## Mediterraneibacter gnavus proteome in Clostridium perfringens spent medium versus rich medium

Mediterraneibacter gnavus grows better in filter-sterilised medium in which Clostridium perfringens has previously grown than in fresh rich medium (GAM). To look for the basis of this, M. gnavus cells were grown for 24 h in either condition and their proteomes were compared. Spent medium differs from fresh medium in many ways at once: nutrients are depleted, and it contains products and vesicles released by the first species.

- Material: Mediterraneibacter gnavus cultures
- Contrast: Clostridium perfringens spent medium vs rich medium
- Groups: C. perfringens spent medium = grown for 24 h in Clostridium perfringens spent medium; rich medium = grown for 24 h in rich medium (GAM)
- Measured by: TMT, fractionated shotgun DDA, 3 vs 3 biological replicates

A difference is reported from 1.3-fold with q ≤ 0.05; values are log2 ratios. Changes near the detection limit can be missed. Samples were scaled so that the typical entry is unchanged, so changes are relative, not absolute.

Of 588 proteins compared, 58 were higher and 39 lower in “C. perfringens spent medium” than in “rich medium”.

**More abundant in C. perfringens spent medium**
- RUMGNA_02933 (LPXTG-motif cell wall anchor domain protein) [+3.3, 3/3 agree]
- RUMGNA_01494 (LPXTG-motif cell wall anchor domain protein) [+3.1, 3/3 agree]
- acpP (Acyl carrier protein) [+2.2, 3/3 agree]
- RUMGNA_02926 (CNA-B domain-containing protein) [+2.1, 3/3 agree]
- RUMGNA_00865 (Uncharacterized protein) [+1.8, 3/3 agree]
- RUMGNA_00923 (Hsp20/alpha crystallin family protein) [+1.7, 3/3 agree]
- fabHA (Beta-ketoacyl-[acyl-carrier-protein] synthase III) [+1.6, 3/3 agree]
- RUMGNA_01654 (Biotin carboxylase) [+1.6, 3/3 agree]
- RUMGNA_01648 (Putative enoyl-[acyl-carrier-protein] reductase II) [+1.5, 3/3 agree]
- RUMGNA_01650 (3-oxoacyl-[acyl-carrier-protein] reductase) [+1.4, 3/3 agree]
- RUMGNA_01493 (LPXTG-motif cell wall anchor domain protein) [+1.4, 3/3 agree]
- RUMGNA_01652 (Biotin carboxyl carrier protein of acetyl-CoA carboxylase) [+1.3, 3/3 agree]
- pyrD (Dihydroorotate dehydrogenase) [+1.3, 3/3 agree]
- RUMGNA_03531 (N-acetylmuramoyl-L-alanine amidase) [+1.1, 3/3 agree]
- RUMGNA_03411 (F5/8 type C domain protein) [+1.1, 3/3 agree]
- RUMGNA_01651 (3-oxoacyl-[acyl-carrier-protein] synthase 2) [+1.1, 3/3 agree]
- cutC (PF03932 family protein CutC) [+1.0, 3/3 agree]
- RUMGNA_00979 (Tetratricopeptide repeat protein) [+1.0, 3/3 agree]
- rpsF (Small ribosomal subunit protein bS6) [+0.9, 3/3 agree]
- RUMGNA_03043 (Peptidyl-prolyl cis-trans isomerase) [+0.9, 3/3 agree]
- RUMGNA_01719 (Putative glutamate--tRNA ligase) [+0.8, 3/3 agree]
- rpmD (Large ribosomal subunit protein uL30) [+0.8, 3/3 agree]
- rpsP (Small ribosomal subunit protein bS16) [+0.8, 3/3 agree]
- RUMGNA_03535 (Phosphocarrier, HPr family) [+0.8, 3/3 agree]
- rpsU (Small ribosomal subunit protein bS21) [+0.8, 3/3 agree]
- RUMGNA_00173 (Hemerythrin HHE cation binding domain protein) [+0.8, 3/3 agree]
- RUMGNA_03577 (DNA-binding helix-turn-helix protein) [+0.7, 3/3 agree]
- rpmJ (Large ribosomal subunit protein bL36) [+0.7, 3/3 agree]
- RUMGNA_02730 (ABC transporter, permease protein) [+0.7, 3/3 agree]
- RUMGNA_00404 (Iron-sulfur cluster carrier protein) [+0.7, 3/3 agree]
- RUMGNA_01344 (Polya polymerase) [+0.7, 3/3 agree]
- rpmC (Large ribosomal subunit protein uL29) [+0.6, 3/3 agree]
- RUMGNA_02019 (HPr domain-containing protein) [+0.6, 3/3 agree]
- RUMGNA_03419 (YqeY-like protein) [+0.6, 3/3 agree]
- rplJ (Large ribosomal subunit protein uL10) [+0.6, 3/3 agree]
- rplL (Large ribosomal subunit protein bL12) [+0.6, 3/3 agree]
- RUMGNA_01693 (Poly(Hydroxyalcanoate) granule associated protein (Phasin)) [+0.6, 3/3 agree]
- rpmH (Large ribosomal subunit protein bL34) [+0.6, 3/3 agree]
- RUMGNA_00842 (Fibronectin type III domain protein) [+0.6, 3/3 agree]
- RUMGNA_02484 (ATPase) [+0.6, 3/3 agree]
- RUMGNA_01071 (D-ribose pyranase) [+0.6, 3/3 agree]
- sgaB (Phosphotransferase enzyme II, B component SgaB) [+0.6, 3/3 agree]
- ftsH (ATP-dependent zinc metalloprotease FtsH) [+0.6, 3/3 agree]
- RUMGNA_01928 (RNA-binding protein, YhbY family) [+0.6, 3/3 agree]
- deoC (Deoxyribose-phosphate aldolase) [+0.6, 3/3 agree]
- RUMGNA_00680 (tRNA threonylcarbamoyladenosine biosynthesis protein TsaE) [+0.5, 3/3 agree]
- RUMGNA_02646 (Solute-binding protein family 3/N-terminal domain-containing protein) [+0.5, 3/3 agree]
- RUMGNA_00347 (Creatinase) [+0.5, 3/3 agree]
- RUMGNA_00634 (SEC-C domain-containing protein) [+0.5, 3/3 agree]
- hpt (Hypoxanthine phosphoribosyltransferase) [+0.5, 3/3 agree]
- RUMGNA_03820 (Ribosomal protein L7Ae) [+0.5, 3/3 agree]
- RUMGNA_03513 (Cell envelope-like function transcriptional attenuator common domain protein) [+0.5, 3/3 agree]
- RUMGNA_03578 (Aspartokinase) [+0.5, 3/3 agree]
- RUMGNA_02838 (Molybdopterin binding domain protein) [+0.4, 3/3 agree]
- RUMGNA_03167 (TSCPD domain-containing protein) [+0.4, 3/3 agree]
- dut (dUTP diphosphatase) [+0.4, 3/3 agree]
- RUMGNA_02817 (NIF system FeS cluster assembly NifU N-terminal domain-containing protein) [+0.4, 3/3 agree]
- rsfS (Ribosomal silencing factor RsfS) [+0.4, 3/3 agree]

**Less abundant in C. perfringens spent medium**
- RUMGNA_02695 (2,7-anhydro-N-acetylneuraminate hydratase) [-1.3, 3/3 agree]
- dapL (LL-diaminopimelate aminotransferase) [-1.2, 3/3 agree]
- pyrG (CTP synthase) [-1.2, 3/3 agree]
- RUMGNA_00681 (AICARFT/IMPCHase bienzyme) [-1.1, 3/3 agree]
- RUMGNA_00358 (SPFH/Band 7/PHB domain protein) [-0.9, 3/3 agree]
- RUMGNA_00952 (Class II glutamine amidotransferase) [-0.8, 3/3 agree]
- RUMGNA_03146 (FAD-dependent oxidoreductase) [-0.8, 3/3 agree]
- RUMGNA_03472 (Oligoendopeptidase, M3 family) [-0.7, 3/3 agree]
- RUMGNA_02698 (ABC transporter, solute-binding protein) [-0.7, 3/3 agree]
- RUMGNA_01998 (PTS system, glucose-like IIB component) [-0.7, 3/3 agree]
- RUMGNA_01586 (Toxic anion resistance protein TelA) [-0.7, 3/3 agree]
- RUMGNA_00953 (Pyridine nucleotide-disulfide oxidoreductase) [-0.7, 3/3 agree]
- RUMGNA_03296 (Elongation factor G) [-0.7, 3/3 agree]
- RUMGNA_00567 (FtsK/SpoIIIE family protein) [-0.7, 3/3 agree]
- RUMGNA_03957 (SPFH/Band 7/PHB domain protein) [-0.7, 3/3 agree]
- atpF (ATP synthase subunit b) [-0.6, 3/3 agree]
- LYS1 (Saccharopine dehydrogenase) [-0.6, 3/3 agree]
- RUMGNA_00354 (Phosphoribosylformylglycinamidine synthase) [-0.6, 3/3 agree]
- atpB (V-type ATP synthase beta chain) [-0.6, 3/3 agree]
- purD (Phosphoribosylamine--glycine ligase) [-0.6, 3/3 agree]
- atpA (ATP synthase subunit alpha) [-0.6, 3/3 agree]
- RUMGNA_01601 (Carbohydrate ABC transporter, carbohydrate-binding protein) [-0.6, 3/3 agree]
- RUMGNA_02535 (Putative L-ribulose-5-phosphate 4-epimerase) [-0.5, 3/3 agree]
- groL (Chaperonin GroEL) [-0.5, 3/3 agree]
- rplC (Large ribosomal subunit protein uL3) [-0.5, 3/3 agree]
- RUMGNA_02416 (Uncharacterized protein) [-0.5, 3/3 agree]
- glnA (Glutamine synthetase) [-0.5, 3/3 agree]
- thrS (Threonine--tRNA ligase) [-0.5, 3/3 agree]
- ptsP (Phosphoenolpyruvate-protein phosphotransferase) [-0.5, 3/3 agree]
- RUMGNA_01673 (Glycosyl hydrolase family 13 catalytic domain-containing protein) [-0.5, 3/3 agree]
- RUMGNA_03446 (FAD dependent oxidoreductase) [-0.4, 3/3 agree]
- gpsA (Glycerol-3-phosphate dehydrogenase) [-0.4, 3/3 agree]
- RUMGNA_03142 (ATPase BadF/BadG/BcrA/BcrD type domain-containing protein) [-0.4, 3/3 agree]
- nifS (Cysteine desulfurase IscS) [-0.4, 3/3 agree]
- malA (4-alpha-glucanotransferase) [-0.4, 3/3 agree]
- gpmI (2,3-bisphosphoglycerate-independent phosphoglycerate mutase) [-0.4, 3/3 agree]
- RUMGNA_02491 (Cytidylate kinase-like family protein) [-0.4, 3/3 agree]
- RUMGNA_00284 (4Fe-4S binding domain protein) [-0.4, 3/3 agree]
- RUMGNA_01711 (phosphoribosylaminoimidazolesuccinocarboxamide synthase) [-0.4, 3/3 agree]

Several enzymes of fatty acid synthesis rise together, including acyl carrier protein, FabH, a FabF-type synthase, a 3-oxoacyl-ACP reductase, an enoyl-ACP reductase and the acetyl-CoA carboxylase subunits. Enzymes of de novo purine synthesis (PurD, the AICAR transformylase/IMP cyclohydrolase, phosphoribosylformylglycinamidine synthase and SAICAR synthase) and CTP synthase fall, while hypoxanthine phosphoribosyltransferase of the salvage route rises. Several LPXTG-anchored cell-wall surface proteins show the largest increases.